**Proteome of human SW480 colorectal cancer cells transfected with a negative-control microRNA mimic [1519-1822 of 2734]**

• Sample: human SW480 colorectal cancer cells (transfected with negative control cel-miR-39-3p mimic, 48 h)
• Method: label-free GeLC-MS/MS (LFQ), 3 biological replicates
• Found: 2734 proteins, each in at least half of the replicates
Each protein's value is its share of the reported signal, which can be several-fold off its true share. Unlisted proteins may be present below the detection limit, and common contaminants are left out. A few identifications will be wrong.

| Gene name | Name | Abundance (ppm) | Detected in |
| --- | --- | --- | --- |
| RO60 | RNA-binding protein RO60 | 52 | 3/3 |
| DAP3 | Small ribosomal subunit protein mS29 | 52 | 3/3 |
| SACM1L | Phosphatidylinositol-3-phosphatase SAC1 | 52 | 3/3 |
| CD63 | CD63 antigen | 52 | 3/3 |
| GMPR2 | GMP reductase 2 | 52 | 3/3 |
| SDHB | Succinate dehydrogenase [ubiquinone] iron-sulfur subunit, mitochondrial | 52 | 3/3 |
| KRAS/NRAS | GTPase KRas | 52 | 3/3 |
| SNRPB2 | U2 small nuclear ribonucleoprotein B'' | 52 | 3/3 |
| DLG1/DLG2 | Disks large homolog 1 | 52 | 3/3 |
| GGCT | Gamma-glutamylcyclotransferase | 51 | 3/3 |
| NOB1 | RNA-binding protein NOB1 | 51 | 3/3 |
| GDI1 | Rab GDP dissociation inhibitor alpha | 51 | 3/3 |
| UBE2C | Ubiquitin-conjugating enzyme E2 C | 51 | 3/3 |
| PLRG1 | Pleiotropic regulator 1 | 51 | 3/3 |
| TMSB10 | Thymosin beta-10 | 51 | 3/3 |
| NPLOC4 | Nuclear protein localization protein 4 homolog | 51 | 3/3 |
| TYMS | Thymidylate synthase | 51 | 3/3 |
| ARFIP2 | Arfaptin-2 | 51 | 3/3 |
| TXNDC12 | Thioredoxin domain-containing protein 12 | 51 | 3/3 |
| RNASEH2B | Ribonuclease H2 subunit B | 51 | 3/3 |
| PALD1 | Paladin | 51 | 3/3 |
| NUP210 | Nuclear pore membrane glycoprotein 210 | 51 | 3/3 |
| DHCR24 | Delta(24)-sterol reductase | 51 | 3/3 |
| UFC1 | Ubiquitin-fold modifier-conjugating enzyme 1 | 51 | 3/3 |
| ITPA | Inosine triphosphate pyrophosphatase | 51 | 3/3 |
| TXLNG | Gamma-taxilin | 51 | 3/3 |
| HDGFL2/HDGFL3 | Hepatoma-derived growth factor-related protein 2 | 51 | 3/3 |
| NOP14 | Nucleolar protein 14 | 51 | 3/3 |
| GNL2 | Nucleolar GTP-binding protein 2 | 50 | 3/3 |
| PPP1R8 | Nuclear inhibitor of protein phosphatase 1 | 50 | 3/3 |
| MAPK14 | Mitogen-activated protein kinase 14 | 50 | 3/3 |
| VPS4B | Vacuolar protein sorting-associated protein 4B | 50 | 3/3 |
| TRMT112 | Multifunctional methyltransferase subunit TRM112-like protein | 50 | 3/3 |
| ELOC | Elongin-C | 50 | 3/3 |
| SHMT1 | Serine hydroxymethyltransferase, cytosolic | 49 | 3/3 |
| CASP3 | Caspase-3 | 49 | 3/3 |
| SLBP | Histone RNA hairpin-binding protein | 49 | 3/3 |
| DDT/DDTL | D-dopachrome decarboxylase | 49 | 3/3 |
| DCAF13 | DDB1- and CUL4-associated factor 13 | 49 | 3/3 |
| PPP4R2 | Serine/threonine-protein phosphatase 4 regulatory subunit 2 | 49 | 3/3 |
| APPL1 | DCC-interacting protein 13-alpha | 49 | 3/3 |
| PRKACA | cAMP-dependent protein kinase catalytic subunit alpha | 49 | 3/3 |
| POLR2A | DNA-directed RNA polymerase II subunit RPB1 | 49 | 3/3 |
| PGM3 | Phosphoacetylglucosamine mutase | 49 | 3/3 |
| PSMG1 | Proteasome assembly chaperone 1 | 49 | 3/3 |
| NUP37 | Nucleoporin Nup37 | 49 | 3/3 |
| SRPRA | Signal recognition particle receptor subunit alpha | 49 | 3/3 |
| PCYT2 | Ethanolamine-phosphate cytidylyltransferase | 49 | 3/3 |
| SF3B4 | Splicing factor 3B subunit 4 | 49 | 3/3 |
| SOD2 | Superoxide dismutase [Mn], mitochondrial | 49 | 3/3 |
| RACGAP1 | Rac GTPase-activating protein 1 | 49 | 3/3 |
| NDUFS3 | NADH dehydrogenase [ubiquinone] iron-sulfur protein 3, mitochondrial | 49 | 3/3 |
| PM20D2 | Xaa-Arg dipeptidase | 49 | 3/3 |
| CDK2 | Cyclin-dependent kinase 2 | 49 | 3/3 |
| GCLM | Glutamate--cysteine ligase regulatory subunit | 49 | 3/3 |
| SEC13 | Protein SEC13 homolog | 48 | 3/3 |
| GOLGB1/CGAS | Golgin subfamily B member 1 | 48 | 3/3 |
| KIF23 | Kinesin-like protein KIF23 | 48 | 3/3 |
| FAM162A | Protein FAM162A | 48 | 3/3 |
| SCYL1 | N-terminal kinase-like protein | 48 | 3/3 |
| UBE2V1 | Ubiquitin-conjugating enzyme E2 variant 1 | 48 | 3/3 |
| BTF3L4 | Transcription factor BTF3 homolog 4 | 48 | 3/3 |
| UCK2 | Uridine-cytidine kinase 2 | 48 | 3/3 |
| MRPL4 | Large ribosomal subunit protein uL4m | 48 | 3/3 |
| UBE2D3/UBE2D2 | Ubiquitin-conjugating enzyme E2 D3 | 48 | 3/3 |
| POLR1A | DNA-directed RNA polymerase I subunit RPA1 | 48 | 3/3 |
| PREP | Prolyl endopeptidase | 48 | 3/3 |
| NUDCD2 | NudC domain-containing protein 2 | 47 | 3/3 |
| SRSF11 | Serine/arginine-rich splicing factor 11 | 47 | 3/3 |
| UBE2O | (E3-independent) E2 ubiquitin-conjugating enzyme | 47 | 3/3 |
| DYNC1LI2 | Cytoplasmic dynein 1 light intermediate chain 2 | 47 | 3/3 |
| CSNK2A2 | Casein kinase II subunit alpha' | 47 | 3/3 |
| ARFIP1 | Arfaptin-1 | 47 | 3/3 |
| UTP4 | U3 small nucleolar RNA-associated protein 4 homolog | 47 | 3/3 |
| GSTK1 | Glutathione S-transferase kappa 1 | 47 | 3/3 |
| DENR | Density-regulated protein | 47 | 3/3 |
| TRNT1 | CCA tRNA nucleotidyltransferase 1, mitochondrial | 47 | 3/3 |
| GLUL | Glutamine synthetase | 47 | 3/3 |
| POLR2H | DNA-directed RNA polymerases I, II, and III subunit RPABC3 | 47 | 3/3 |
| TACO1 | Translational activator of cytochrome c oxidase 1 | 47 | 3/3 |
| CLTB | Clathrin light chain B | 47 | 3/3 |
| APP | Amyloid-beta precursor protein | 46 | 3/3 |
| SRPK2 | SRSF protein kinase 2 | 46 | 3/3 |
| KRT19 | Keratin, type I cytoskeletal 19 | 46 | 2/3 |
| SAMM50 | Sorting and assembly machinery component 50 homolog | 46 | 3/3 |
| SARS2 | Serine--tRNA ligase, mitochondrial | 46 | 3/3 |
| RPIA | Ribose-5-phosphate isomerase | 46 | 3/3 |
| DCXR | L-xylulose reductase | 46 | 3/3 |
| ANP32E | Acidic leucine-rich nuclear phosphoprotein 32 family member E | 46 | 3/3 |
| AP2M1 | AP-2 complex subunit mu | 46 | 3/3 |
| TSG101 | Tumor susceptibility gene 101 protein | 46 | 3/3 |
| JPT2 | Jupiter microtubule associated homolog 2 | 46 | 3/3 |
| GNL1 | Guanine nucleotide-binding protein-like 1 | 46 | 3/3 |
| TBL2 | Transducin beta-like protein 2 | 46 | 3/3 |
| ALG5 | Dolichyl-phosphate beta-glucosyltransferase | 46 | 3/3 |
| PPP1R12A/PPP1R12B | Protein phosphatase 1 regulatory subunit 12A | 46 | 3/3 |
| CBFB | Core-binding factor subunit beta | 46 | 3/3 |
| YLPM1 | YLP motif-containing protein 1 | 46 | 3/3 |
| PSPH | Phosphoserine phosphatase | 46 | 3/3 |
| SERPINE1 | Plasminogen activator inhibitor 1 | 45 | 3/3 |
| ISOC1 | Isochorismatase domain-containing protein 1 | 45 | 3/3 |
| RAB3GAP1 | Rab3 GTPase-activating protein catalytic subunit | 45 | 3/3 |
| CPOX | Oxygen-dependent coproporphyrinogen-III oxidase, mitochondrial | 45 | 3/3 |
| DNPH1 | 5-hydroxymethyl-dUMP N-hydrolase | 45 | 3/3 |
| ALDH3A2/ALDH3B1 | Aldehyde dehydrogenase family 3 member A2 | 45 | 3/3 |
| CD81 | CD81 antigen | 45 | 3/3 |
| SLC12A2 | Solute carrier family 12 member 2 | 45 | 3/3 |
| ZC3H18 | Zinc finger CCCH domain-containing protein 18 | 45 | 3/3 |
| MRPS23 | Small ribosomal subunit protein mS23 | 45 | 3/3 |
| RIC8A/RIC8B | Chaperone Ric-8A | 45 | 3/3 |
| NKRF | NF-kappa-B-repressing factor | 45 | 3/3 |
| FXR2 | RNA-binding protein FXR2 | 45 | 3/3 |
| SNX5 | Sorting nexin-5 | 44 | 3/3 |
| RANBP3 | Ran-binding protein 3 | 44 | 3/3 |
| COX20 | Cytochrome c oxidase assembly protein COX20, mitochondrial | 44 | 3/3 |
| STXBP1 | Syntaxin-binding protein 1 | 44 | 3/3 |
| ADK | Adenosine kinase | 44 | 3/3 |
| NIP7 | 60S ribosome subunit biogenesis protein NIP7 homolog | 44 | 3/3 |
| NRDC | Nardilysin | 44 | 3/3 |
| ATP5F1D | ATP synthase F(1) complex subunit delta, mitochondrial | 44 | 2/3 |
| PRKAR2A | cAMP-dependent protein kinase type II-alpha regulatory subunit | 44 | 3/3 |
| TFG | Protein TFG | 44 | 3/3 |
| MRPS6 | Small ribosomal subunit protein bS6m | 44 | 3/3 |
| LAMTOR1 | Ragulator complex protein LAMTOR1 | 44 | 3/3 |
| XPNPEP1 | Xaa-Pro aminopeptidase 1 | 44 | 3/3 |
| XPOT | Exportin-T | 44 | 3/3 |
| MRPL37 | Large ribosomal subunit protein mL37 | 44 | 3/3 |
| ETHE1 | Persulfide dioxygenase ETHE1, mitochondrial | 44 | 3/3 |
| YTHDF2 | YTH domain-containing family protein 2 | 44 | 3/3 |
| RAD50 | DNA repair protein RAD50 | 44 | 3/3 |
| UTP20 | Small subunit processome component 20 homolog | 44 | 3/3 |
| SMG1 | Serine/threonine-protein kinase SMG1 | 44 | 3/3 |
| NNT | NAD(P) transhydrogenase, mitochondrial | 44 | 2/3 |
| SRP54 | Signal recognition particle subunit SRP54 | 44 | 3/3 |
| EIF1/EIF1B | Eukaryotic translation initiation factor 1 | 44 | 3/3 |
| PCBD1 | Pterin-4-alpha-carbinolamine dehydratase | 43 | 3/3 |
| SCP2 | Sterol carrier protein 2 | 43 | 3/3 |
| TBCB | Tubulin-folding cofactor B | 43 | 3/3 |
| STIM1 | Stromal interaction molecule 1 | 43 | 3/3 |
| PGRMC2 | Membrane-associated progesterone receptor component 2 | 43 | 3/3 |
| STX4 | Syntaxin-4 | 43 | 3/3 |
| SEC61B | Protein transport protein Sec61 subunit beta | 43 | 3/3 |
| PSMF1 | Proteasome inhibitor PI31 subunit | 43 | 3/3 |
| RAB8A/RAB3B/RAB3C | Ras-related protein Rab-8A | 43 | 3/3 |
| PKP2 | Plakophilin-2 | 43 | 3/3 |
| HLA-C | HLA class I histocompatibility antigen, C alpha chain | 43 | 3/3 |
| MOV10 | Helicase MOV-10 | 43 | 3/3 |
| MRE11 | Double-strand break repair protein MRE11 | 43 | 3/3 |
| CCDC51 | Mitochondrial potassium channel | 43 | 3/3 |
| PIP4K2C | Phosphatidylinositol 5-phosphate 4-kinase type-2 gamma | 43 | 3/3 |
| SSR4 | Translocon-associated protein subunit delta | 43 | 3/3 |
| ARL8B | ADP-ribosylation factor-like protein 8B | 43 | 3/3 |
| OGT | UDP-N-acetylglucosamine--peptide N-acetylglucosaminyltransferase 110 kDa subunit | 43 | 3/3 |
| RAB21 | Ras-related protein Rab-21 | 43 | 3/3 |
| PQBP1 | Polyglutamine-binding protein 1 | 43 | 3/3 |
| CARM1 | Histone-arginine methyltransferase CARM1 | 43 | 3/3 |
| KDM1A | Lysine-specific histone demethylase 1A | 43 | 3/3 |
| EIF2B1 | Translation initiation factor eIF2B subunit alpha | 43 | 3/3 |
| BIRC6 | Dual E2 ubiquitin-conjugating enzyme/E3 ubiquitin-protein ligase BIRC6 | 42 | 3/3 |
| SUMF2 | Inactive C-alpha-formylglycine-generating enzyme 2 | 42 | 3/3 |
| UQCRB | Cytochrome b-c1 complex subunit 7 | 42 | 3/3 |
| COX6A1 | Cytochrome c oxidase subunit 6A1, mitochondrial | 42 | 2/3 |
| TMED4 | Transmembrane emp24 domain-containing protein 4 | 42 | 3/3 |
| DDRGK1 | DDRGK domain-containing protein 1 | 42 | 3/3 |
| AUP1 | Lipid droplet-regulating VLDL assembly factor AUP1 | 42 | 3/3 |
| THOC2 | THO complex subunit 2 | 42 | 3/3 |
| LARP4 | La-related protein 4 | 42 | 3/3 |
| TTC1 | Tetratricopeptide repeat protein 1 | 42 | 3/3 |
| EFNB1 | Ephrin-B1 | 42 | 3/3 |
| AP1M1 | AP-1 complex subunit mu-1 | 42 | 3/3 |
| UBA3 | NEDD8-activating enzyme E1 catalytic subunit | 42 | 3/3 |
| NPC2 | NPC intracellular cholesterol transporter 2 | 42 | 3/3 |
| SEC62 | Translocation protein SEC62 | 42 | 3/3 |
| HSPA2 | Heat shock-related 70 kDa protein 2 | 41 | 3/3 |
| EXOSC7 | Exosome complex component RRP42 | 41 | 3/3 |
| PNPO | Pyridoxine-5'-phosphate oxidase | 41 | 3/3 |
| NUCB1 | Nucleobindin-1 | 41 | 3/3 |
| GOPC | Golgi-associated PDZ and coiled-coil motif-containing protein | 41 | 3/3 |
| PELP1 | Proline-, glutamic acid- and leucine-rich protein 1 | 41 | 3/3 |
| ELP1 | Elongator complex protein 1 | 41 | 3/3 |
| MRPL11 | Large ribosomal subunit protein uL11m | 41 | 3/3 |
| HMGN2/HMGN3 | Non-histone chromosomal protein HMG-17 | 41 | 3/3 |
| SMAP | Small acidic protein | 41 | 3/3 |
| NAGK | N-acetyl-D-glucosamine kinase | 41 | 3/3 |
| PDP1 | [Pyruvate dehydrogenase [acetyl-transferring]]-phosphatase 1, mitochondrial | 41 | 3/3 |
| TLE3/TLE4/TLE1 | Transducin-like enhancer protein 3 | 41 | 3/3 |
| MRRF | Ribosome-recycling factor, mitochondrial | 41 | 3/3 |
| ABHD14B | Putative protein-lysine deacylase ABHD14B | 41 | 3/3 |
| SMARCA4 | SWI/SNF-related matrix-associated actin-dependent regulator of chromatin subfamily A member 4 | 41 | 3/3 |
| IDH3G | Isocitrate dehydrogenase [NAD] subunit gamma, mitochondrial | 41 | 3/3 |
| RTKN | Rhotekin | 41 | 3/3 |
| FDXR | NADPH:adrenodoxin oxidoreductase, mitochondrial | 41 | 3/3 |
| CDCP1 | CUB domain-containing protein 1 | 41 | 3/3 |
| RBM33 | RNA-binding protein 33 | 40 | 3/3 |
| SRP9 | Signal recognition particle 9 kDa protein | 40 | 3/3 |
| CD46 | Membrane cofactor protein | 40 | 3/3 |
| NDUFA9 | NADH dehydrogenase [ubiquinone] 1 alpha subcomplex subunit 9, mitochondrial | 40 | 2/3 |
| PRPF31 | U4/U6 small nuclear ribonucleoprotein Prp31 | 40 | 3/3 |
| RAD21/RAD21L1 | Double-strand-break repair protein rad21 homolog | 40 | 3/3 |
| TRIP13 | Pachytene checkpoint protein 2 homolog | 40 | 3/3 |
| COPS8 | COP9 signalosome complex subunit 8 | 40 | 3/3 |
| CERS2 | Ceramide synthase 2 | 40 | 3/3 |
| PHF6 | PHD finger protein 6 | 40 | 3/3 |
| RPS27L | Ribosomal protein eS27-like | 40 | 3/3 |
| NOL6 | Nucleolar protein 6 | 40 | 3/3 |
| ENAH/EVL | Protein enabled homolog | 40 | 3/3 |
| NUP214 | Nuclear pore complex protein Nup214 | 40 | 3/3 |
| L1RE1 | LINE-1 retrotransposable element ORF1 protein | 40 | 3/3 |
| DDX10 | Probable ATP-dependent RNA helicase DDX10 | 40 | 3/3 |
| MBNL1/MBNL3 | Muscleblind-like protein 1 | 39 | 3/3 |
| HIBCH | 3-hydroxyisobutyryl-CoA hydrolase, mitochondrial | 39 | 3/3 |
| RPL37A/RPL37AP8 | Large ribosomal subunit protein eL43 | 39 | 3/3 |
| TMX2 | Thioredoxin-related transmembrane protein 2 | 39 | 3/3 |
| MRPS35 | Small ribosomal subunit protein mS35 | 39 | 3/3 |
| DDAH1 | N(G),N(G)-dimethylarginine dimethylaminohydrolase 1 | 39 | 3/3 |
| CSRP2 | Cysteine and glycine-rich protein 2 | 39 | 3/3 |
| PCYT1A/PCYT1B | Choline-phosphate cytidylyltransferase A | 39 | 3/3 |
| SLC4A1AP | Kanadaptin | 39 | 3/3 |
| TM9SF2 | Transmembrane 9 superfamily member 2 | 39 | 3/3 |
| MPST | 3-mercaptopyruvate sulfurtransferase | 39 | 3/3 |
| LRPAP1 | Alpha-2-macroglobulin receptor-associated protein | 39 | 3/3 |
| IST1 | IST1 homolog | 39 | 3/3 |
| PTRH2 | Peptidyl-tRNA hydrolase 2, mitochondrial | 39 | 3/3 |
| KIF2A/KIF2B | Kinesin-like protein KIF2A | 39 | 3/3 |
| RRP8 | Ribosomal RNA-processing protein 8 | 39 | 3/3 |
| SEC63 | Translocation protein SEC63 homolog | 39 | 3/3 |
| MRPL28 | Large ribosomal subunit protein bL28m | 39 | 3/3 |
| RNASEH2A | Ribonuclease H2 subunit A | 39 | 3/3 |
| FIP1L1 | Pre-mRNA 3'-end-processing factor FIP1 | 39 | 3/3 |
| FASTKD5 | FAST kinase domain-containing protein 5, mitochondrial | 39 | 3/3 |
| NHP2 | H/ACA ribonucleoprotein complex subunit 2 | 38 | 3/3 |
| SPATS2L | SPATS2-like protein | 38 | 3/3 |
| PARVA | Alpha-parvin | 38 | 3/3 |
| WNK1 | Serine/threonine-protein kinase WNK1 | 38 | 3/3 |
| GPKOW | G-patch domain and KOW motifs-containing protein | 38 | 3/3 |
| YARS2 | Tyrosine--tRNA ligase, mitochondrial | 38 | 3/3 |
| MAGED2/TRO | Melanoma-associated antigen D2 | 38 | 3/3 |
| CKMT2 | Creatine kinase S-type, mitochondrial | 38 | 3/3 |
| EXOC7 | Exocyst complex component 7 | 38 | 3/3 |
| TBCD | Tubulin-specific chaperone D | 38 | 3/3 |
| NEK9 | Serine/threonine-protein kinase Nek9 | 38 | 3/3 |
| FDFT1 | Squalene synthase | 38 | 3/3 |
| CHTOP | Chromatin target of PRMT1 protein | 38 | 3/3 |
| RCL1 | RNA 3'-terminal phosphate cyclase-like protein | 38 | 3/3 |
| NUP188 | Nucleoporin NUP188 | 38 | 3/3 |
| SYNJ2BP | Synaptojanin-2-binding protein | 38 | 3/3 |
| CARHSP1 | Calcium-regulated heat-stable protein 1 | 38 | 3/3 |
| DDX50 | ATP-dependent RNA helicase DDX50 | 38 | 3/3 |
| NFKB1 | Nuclear factor NF-kappa-B p105 subunit | 38 | 3/3 |
| ARHGEF1 | Rho guanine nucleotide exchange factor 1 | 38 | 3/3 |
| SNRPE | Small nuclear ribonucleoprotein E | 38 | 3/3 |
| ME2 | NAD-dependent malic enzyme, mitochondrial | 38 | 3/3 |
| PPIH | Peptidyl-prolyl cis-trans isomerase H | 38 | 3/3 |
| OXCT1/OXCT2 | Succinyl-CoA:3-ketoacid coenzyme A transferase 1, mitochondrial | 38 | 3/3 |
| LSM14A | Protein LSM14 homolog A | 38 | 2/3 |
| LCLAT1 | Lysocardiolipin acyltransferase 1 | 38 | 3/3 |
| MAP2K1 | Dual specificity mitogen-activated protein kinase kinase 1 | 38 | 3/3 |
| FKBP10 | Peptidyl-prolyl cis-trans isomerase FKBP10 | 38 | 3/3 |
| ADISSP | Adipose-secreted signaling protein | 37 | 3/3 |
| OSBPL3 | Oxysterol-binding protein-related protein 3 | 37 | 3/3 |
| EXOSC4 | Exosome complex component RRP41 | 37 | 3/3 |
| GOLGA7B | Golgin subfamily A member 7B | 37 | 2/3 |
| NAE1 | NEDD8-activating enzyme E1 regulatory subunit | 37 | 3/3 |
| NOL11 | Nucleolar protein 11 | 37 | 3/3 |
| TIPRL | TIP41-like protein | 37 | 3/3 |
| PBDC1 | Protein PBDC1 | 37 | 3/3 |
| CTSC | Dipeptidyl peptidase 1 | 37 | 3/3 |
| UBE2S | Ubiquitin-conjugating enzyme E2 S | 37 | 3/3 |
| CFL2 | Cofilin-2 | 37 | 3/3 |
| FLOT2 | Flotillin-2 | 37 | 3/3 |
| ATP6V1H | V-type proton ATPase subunit H | 37 | 3/3 |
| RAB18 | Ras-related protein Rab-18 | 37 | 3/3 |
| DTD1 | D-aminoacyl-tRNA deacylase 1 | 37 | 3/3 |
| SLC25A24 | Mitochondrial adenyl nucleotide antiporter SLC25A24 | 37 | 3/3 |
| SF3B6 | Splicing factor 3B subunit 6 | 37 | 3/3 |
| SNRPC | U1 small nuclear ribonucleoprotein C | 37 | 3/3 |
| CPSF1 | Cleavage and polyadenylation specificity factor subunit 1 | 37 | 3/3 |
| DCAF7 | DDB1- and CUL4-associated factor 7 | 37 | 3/3 |
| VTA1 | Vacuolar protein sorting-associated protein VTA1 homolog | 37 | 3/3 |
| MRPS31 | Small ribosomal subunit protein mS31 | 37 | 3/3 |
| PTCD3 | Small ribosomal subunit protein mS39 | 37 | 3/3 |
| DDI2 | Protein DDI1 homolog 2 | 37 | 3/3 |
| NUP35 | Nucleoporin NUP35 | 37 | 3/3 |
| MRPS18B | Small ribosomal subunit protein mS40 | 37 | 3/3 |
| CSTF1 | Cleavage stimulation factor subunit 1 | 36 | 3/3 |
| PIH1D1 | PIH1 domain-containing protein 1 | 36 | 3/3 |
| CLPP | ATP-dependent Clp protease proteolytic subunit, mitochondrial | 36 | 3/3 |
| RBM15 | RNA-binding protein 15 | 36 | 3/3 |
| PFDN1 | Prefoldin subunit 1 | 36 | 3/3 |
| IMPA1 | Inositol monophosphatase 1 | 36 | 3/3 |
| AP1G1 | AP-1 complex subunit gamma-1 | 36 | 3/3 |
| ABHD11 | sn-1-specific diacylglycerol lipase ABHD11 | 36 | 2/3 |
| NELFA | Negative elongation factor A | 36 | 3/3 |
| CSK/MATK | Tyrosine-protein kinase CSK | 36 | 3/3 |
| OXA1L | Mitochondrial inner membrane protein OXA1L | 36 | 3/3 |
| BCCIP | BRCA2 and CDKN1A-interacting protein | 36 | 3/3 |
| SURF6 | Surfeit locus protein 6 | 36 | 3/3 |
| ATAD1 | Outer mitochondrial transmembrane helix translocase | 36 | 3/3 |
| NOC3L | Nucleolar complex protein 3 homolog | 36 | 3/3 |
| CHD1 | Chromodomain-helicase-DNA-binding protein 1 | 36 | 3/3 |
| NDRG3 | Protein NDRG3 | 36 | 3/3 |
| LPCAT2 | Lysophosphatidylcholine acyltransferase 2 | 36 | 3/3 |
| GLG1 | Golgi apparatus protein 1 | 36 | 3/3 |
| PUM1 | Pumilio homolog 1 | 36 | 3/3 |